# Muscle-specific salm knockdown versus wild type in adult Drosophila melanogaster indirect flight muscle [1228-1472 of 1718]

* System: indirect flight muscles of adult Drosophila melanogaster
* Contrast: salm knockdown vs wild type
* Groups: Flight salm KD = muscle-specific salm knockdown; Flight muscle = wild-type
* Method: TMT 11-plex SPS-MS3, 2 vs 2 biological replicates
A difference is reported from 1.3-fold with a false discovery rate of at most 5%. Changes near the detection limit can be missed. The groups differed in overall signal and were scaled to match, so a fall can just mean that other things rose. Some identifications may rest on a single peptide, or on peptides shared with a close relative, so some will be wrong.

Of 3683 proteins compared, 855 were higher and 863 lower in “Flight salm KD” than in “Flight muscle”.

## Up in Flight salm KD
* CG9893, CG9893 protein  1.8×
* FBpp0084441, Uncharacterized protein, isoform B  1.8×
* RpL38, Large ribosomal subunit protein eL38  1.8×
* Dmel\CG6724, Ribosome biogenesis protein WDR12 homolog  1.8×
* CG7484, CG7484 protein  1.8×
* Nepl21, Neprilysin-like 21  1.8×
* Prosbeta2, Proteasome subunit beta  1.8×
* Dnah3, Dynein, axonemal, heavy chain 3, isoform D  1.8×
* Ppn-RG, MIP27932p  1.8×
* CNPYb, Canopy b  1.8×
* rhea, Rhea, isoform B  1.8×
* Q1RKX0, IP13374p  1.8×
* Vps24, GH14561p  1.8×
* Gp93, Glycoprotein 93  1.8×
* Vha13, V-type proton ATPase subunit G  1.8×
* Ppn-RC, GH25513p  1.8×
* RpLP1, Ribosomal protein LP1, isoform B  1.8×
* CG9114, Uncharacterized protein  1.8×
* Ostm1, GH26007p  1.8×
* dlg1, Discs large 1, isoform R  1.8×
* Dmel\CG34232, LP22624p  1.8×
* pns, Pinstripe, isoform C  1.8×
* CG32068-RB, RH18256p  1.8×
* CG10634, RE13429p  1.8×
* Rpt4, Regulatory particle triple-A ATPase 4  1.8×
* Nepl12, GH26575p  1.8×
* Pfdn1, GEO07746p1  1.8×
* Dmel\CG9372, Phenoloxidase-activating factor 2  1.8×
* Dmel\CG17032, RE41485p  1.8×
* AIMP1, AaRS-interacting multifunctional protein 1  1.8×
* elav, Embryonic lethal abnormal vision, isoform D  1.8×
* BG:DS00941.11, GH07914p  1.8×
* CG13455, AT01633p  1.8×
* Dmel\CG9953, Serine protease K12H4.7  1.8×
* NUAK, Nuak family kinase, isoform E  1.8×
* Prosbeta5, Proteasome subunit beta  1.8×
* CG7523, Transmembrane protein 192  1.8×
* Uba2, Ubiquitin-like protein activating enzyme  1.8×
* Vta1, Vacuolar protein sorting-associated protein VTA1 homolog  1.8×
* Dmel\CG32147, RE07960p  1.8×
* Hrb98DE-RA, LD46071p  1.8×
* Usp14, Ubiquitin carboxyl-terminal hydrolase  1.8×
* Dmel\CG3436, U5 small nuclear ribonucleoprotein 40 kDa protein  1.8×
* Akap200, Delta-A kinase anchor protein 200  1.8×
* Dmel\CG1239, RNA methyltransferase  1.7×
* Pros28.1A-RA, Proteasome subunit alpha type  1.7×
* p47, GH01724p  1.7×
* Dmel\CG7556, GH07340p  1.7×
* alpha-Man-IIa, Alpha-mannosidase  1.7×
* mRNA-cap, mRNA-capping enzyme  1.7×
* Dmel\CG12576, Uncharacterized protein, isoform B  1.7×
* Prosbeta4, Proteasome subunit beta  1.7×
* Sec24CD, Secretory 24CD, isoform C  1.7×
* Mtp, Microsomal triacylglycerol transfer protein  1.7×
* Rpn8, Regulatory particle non-ATPase 8, isoform C  1.7×
* Sph242, Phenoloxidase-activating factor 2  1.7×
* Syb, GEO12465p1  1.7×
* eIF2Balpha, Eukaryotic initiation factor eIF2B alpha subunit  1.7×
* A0A1B2AIW6, GEO09622p1  1.7×
* Srp54k, Signal recognition particle 54 kDa protein  1.7×
* alpha-Spec, Alpha spectrin, isoform B  1.7×
* wrd, Serine/threonine protein phosphatase 2A regulatory subunit  1.7×
* CaMKI, Calcium/calmodulin dependent protein kinase I  1.7×
* epsilonCOP, Coatomer subunit epsilon  1.7×
* Pfdn5, Prefoldin 5, isoform B  1.7×
* 152078_at, glutaryl-CoA dehydrogenase (ETF)  1.7×
* Gcat, RE16411p  1.7×
* syd, Sunday driver, isoform C  1.7×
* Dys, Dystrophin, isoform K  1.7×
* tmod, FI20012p1  1.7×
* Dmel\CG6125, Uncharacterized protein, isoform A  1.7×
* Fas3, IP17819p  1.7×
* dah, Discontinuous actin hexagon  1.7×
* Rpt1, 26S proteasome regulatory complex subunit p48B  1.7×
* Dsor1, Downstream of raf1, isoform B  1.7×
* HDC14877, HDC14877  1.7×
* qkr54B, Quaking related 54B, isoform A  1.7×
* MSBP, LD12946p  1.7×
* TSG101, Tumor suppressor protein 101  1.7×
* Su(var)3-7, FI20162p1  1.7×
* Rpn5, GH11341p  1.7×
* HIP-R, Hsc/Hsp70-interacting protein related, isoform B  1.7×
* Nt5b, 5' nucleotidase B, isoform E  1.7×
* RpS10b-RB, RH14172p  1.7×
* Tep4, Thioester-containing protein 4, isoform A  1.7×
* RtGEF, GH28580p  1.7×
* Arpc5, Actin-related protein 2/3 complex subunit 5  1.7×
* Mal-A6, Maltase A6, isoform C  1.6×
* Pld3, GM01519p  1.6×
* Rpt2, Regulatory particle triple-A ATPase 2, isoform B  1.6×
* Dmel\CG1486, Pyridoxal-dependent decarboxylase domain-containing protein 1  1.6×
* Gbeta13F, G protein beta-subunit 13F, isoform C  1.6×
* Sf3b2, LD45152p  1.6×
* Dmel\CG9331, Glyoxylate reductase/hydroxypyruvate reductase  1.6×
* CG30122-RB, GM15464p  1.6×
* zetaCOP, Coat protein (Coatomer) zeta, isoform C  1.6×
* sta-RD, 40S ribosomal protein SA  1.6×
* und, Methionine aminopeptidase 2  1.6×
* Sms, RE15265p  1.6×
* A0A023T5E7, GEO01108p1  1.6×
* Prosalpha6, Proteasome subunit alpha type  1.6×
* zye-RA, FI14828p  1.6×
* 14-3-3epsilon-RD, AT09839p  1.6×
* EG:152A3.3, EG:152A3.3 protein  1.6×
* Dmel\CG8461, rRNA biogenesis protein RRP36  1.6×
* Dmel\CG15602, IP09819p  1.6×
* CanA-14F, Serine/threonine-protein phosphatase  1.6×
* Lpin, Lipin, isoform G  1.6×
* lolal, GEO01604p1  1.6×
* CalpA, Calpain-A, isoform C  1.6×
* BcDNA:RH09070, RH09070p  1.6×
* Dmel\CG1703, ATP-binding cassette sub-family F member 1  1.6×
* Q24505, Drosophila junction seq between satellite DNA and moderately repeated DNA (p1.672-1)  1.6×
* CG32817-RA, FI09234p  1.6×
* PGRP-SD, IP02674p  1.6×
* Dmel\CG42258, Uncharacterized protein, isoform C  1.6×
* Dmel\CG43402, MIP12608p  1.6×
* l(2)34Fc, Lethal (2) 34Fc, isoform B  1.6×
* GCS1, Mannosyl-oligosaccharide glucosidase  1.6×
* eIF4G1, Eukaryotic translation initiation factor 4G1, isoform B  1.6×
* Pfdn6, Probable prefoldin subunit 6  1.6×
* CT9987, GH07301p  1.6×
* Sec24AB, Secretory 24AB, isoform C  1.6×

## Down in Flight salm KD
* NfI, Nuclear factor I, isoform B  1.9×
* MBD-like, LD22928p  1.9×
* Sod2, Superoxide dismutase  1.9×
* Tom40, Translocase of outer membrane 40, isoform C  1.9×
* b, Black, isoform C  1.9×
* Dmel\CG10194, GH04973p  1.9×
* mRpS34, Mitochondrial ribosomal protein S34  1.9×
* Hacd1, Very-long-chain (3R)-3-hydroxyacyl-CoA dehydratase  1.9×
* Mhc, Myosin heavy chain, isoform T  1.9×
* ATPsyndelta, ATP synthase, delta subunit, isoform A  1.9×
* prc, Pericardin  1.9×
* chas, Chascon, isoform D  1.9×
* Cpr62Bc, Cuticular protein 62Bc, isoform A  1.9×
* AP-2mu, Adaptor protein complex 2, mu subunit, isoform A  1.9×
* Gli, FI18641p1  1.9×
* ppk8, Pickpocket 8, isoform H  1.9×
* CG18490, RE33713p  1.9×
* Dmel\CG43066, Transporter  1.9×
* Dmel\CG2065, NADP-retinol dehydrogenase  1.9×
* Dmel\CG11816, Uncharacterized protein, isoform A  1.9×
* CG10399, IP10508p  1.9×
* Dmel\CG6830, RE03989p  1.8×
* Dmel\CG8519, small monomeric GTPase  1.8×
* nrv3, FI04632p  1.8×
* Dmel\CG9804, Putative lipoyltransferase 2, mitochondrial  1.8×
* CG7072, GEO11286p1  1.8×
* Dmel\CG6013, GH10002p  1.8×
* nmd, GH08677p  1.8×
* Dmel\CG8080, NAD kinase 2, mitochondrial  1.8×
* CPT2, Carnitine palmitoyltransferase 2  1.8×
* CG12895-RA, FI17302p1  1.8×
* gatA-RA, Glutamyl-tRNA(Gln) amidotransferase subunit A, mitochondrial  1.8×
* CG11257-RA, IP11815p1  1.8×
* Pcyt1, choline-phosphate cytidylyltransferase  1.8×
* AP-1gamma, AP-1 complex subunit gamma  1.8×
* cdm, Cadmus, isoform A  1.8×
* Prx5, Peroxiredoxin-5  1.8×
* Mpi, Mannose-6-phosphate isomerase  1.8×
* Dmel\CG1907, Mitochondrial 2-oxoglutarate/malate carrier protein  1.8×
* Cht5, Chitinase 5  1.8×
* Sema1b, Similar to semaphorin-I  1.8×
* CG10011, SD03956p  1.8×
* Ptcd3, Small ribosomal subunit protein mS39  1.8×
* CG7834, GH14462p  1.8×
* Gfat1, Glucosamine--fructose-6-phosphate aminotransferase  1.8×
* Dmel\CG9577, Delta(3,5)-Delta(2,4)-dienoyl-CoA isomerase, mitochondrial  1.8×
* ck, Crinkled, isoform C  1.8×
* wal, Walrus, isoform A  1.8×
* Men-b, Malic enzyme  1.8×
* Vm32E, Vitelline membrane protein Vm32E  1.8×
* His1:CG33807, Histone H1  1.8×
* CG16804, Mevalonate kinase  1.8×
* Dmel\CG13850, GH07286p  1.8×
* Dmel\CG5045, ATP-dependent Clp protease proteolytic subunit  1.8×
* mRpS21, Mitochondrial ribosomal protein S21, isoform A  1.8×
* bam, Bag of marbles  1.8×
* Dmel\CG11050, 5'-deoxynucleotidase HDDC2  1.8×
* Lon, Lon protease homolog, mitochondrial  1.8×
* AdenoK, LP07155p  1.8×
* CG12455, Uncharacterized protein  1.8×
* CG8446-RE, FI15274p1  1.8×
* HtrA2, HTRA2-related serine protease, isoform B  1.8×
* Dmel\CG43333, RE16941p  1.8×
* Dmel\CG13044, LP19160p  1.8×
* galla-1, Galla-1, isoform B  1.8×
* AP-2sigma, AP complex subunit sigma  1.8×
* mRpL23, Mitochondrial ribosomal protein L23, isoform C  1.8×
* Cox11, Cytochrome c oxidase assembly protein COX11, mitochondrial  1.8×
* CHKov2, CHK domain ov2  1.8×
* Pcyt2, choline-phosphate cytidylyltransferase  1.8×
* Vps28, Vacuolar protein sorting-associated protein 28 homolog  1.8×
* LeuRS-m, leucine--tRNA ligase  1.8×
* alpha-Est1, Alpha-esterase  1.8×
* Dmel\CG8199, 2-oxoisovalerate dehydrogenase subunit alpha  1.8×
* sgg, Shaggy, isoform J  1.8×
* Coprox, Coproporphyrinogen oxidase, isoform B  1.8×
* Dap160, Dynamin associated protein 160, isoform G  1.8×
* Ldsdh1, Short-chain dehydrogenase/reductase 3  1.8×
* Dmel\CG10175, carboxylesterase  1.8×
* Kaz, E3 ubiquitin-protein transferase MAEA  1.8×
* Pisd, Phosphatidylserine decarboxylase proenzyme, mitochondrial  1.8×
* LKRSDH, Lysine ketoglutarate reductase/saccharopine dehydrogenase, isoform A  1.8×
* CG4957-RA, FI16717p1  1.8×
* Gad1, Glutamic acid decarboxylase 1, isoform D  1.8×
* Dhfr-RB, dihydrofolate reductase  1.8×
* CG8600, Wurmchen 1, isoform B  1.8×
* Dmel\CG2875, LD21615p  1.8×
* Ppt1, Palmitoyl-protein thioesterase 1  1.8×
* tpi, Triosephosphate isomerase  1.8×
* HP1c, Heterochromatin protein 1c  1.8×
* Dmel\CG13631, GEO09349p1  1.8×
* Dmel\CG2061, LanC-like protein 3 homolog  1.8×
* Dmel\CG5131, Mitochondrial inner membrane protease ATP23  1.7×
* ECSIT-RA, Evolutionarily conserved signaling intermediate in Toll pathway, mitochondrial  1.7×
* CG3426, Chitin-binding type-2 domain-containing protein  1.7×
* CG17041, IP18102p  1.7×
* Dmel\CG4186, Coiled-coil-helix-coiled-coil-helix domain-containing protein 7  1.7×
* Triap2, AT19138p  1.7×
* Hmt-1, Heavy metal tolerance factor 1  1.7×
* CG30410, ribose-5-phosphate isomerase  1.7×
* BcDNA:RE70963, Doctor no, isoform H  1.7×
* Dmel\CG5126, LD42035p  1.7×
* ACXD, adenylate cyclase  1.7×
* fw, Furrowed, isoform A  1.7×
* Dmel\CG5112, LD38433p  1.7×
* AspRS-m, Aspartyl-tRNA synthetase, mitochondrial, isoform A  1.7×
* Mapmodulin, Mapmodulin, isoform D  1.7×
* EG:131F2.3, EG:131F2.3 protein  1.7×
* CG14748, RE41896p  1.7×
* Cg25C-RC, RE33133p  1.7×
* l(1)G0196, Inositol hexakisphosphate and diphosphoinositol-pentakisphosphate kinase  1.7×
* Dmel\CG13601, Uncharacterized protein, isoform B  1.7×
* qless, All trans-polyprenyl-diphosphate synthase PDSS1  1.7×
* wuho-RA, tRNA (guanine-N(7)-)-methyltransferase non-catalytic subunit wuho  1.7×
* sgll, Sugarlethal, isoform B  1.7×
* fbp, Fructose-1,6-bisphosphatase  1.7×
* Abhd18, RH36554p  1.7×
* Dmac2, Distal membrane arm assembly component 2  1.7×
* NLaz, Neural Lazarillo  1.7×
* Dmel\CG4884, MIP05919p  1.7×
* TFAM, Mitochondrial transcription factor A, isoform B  1.7×
* Dmel\CG1850, LP06106p  1.7×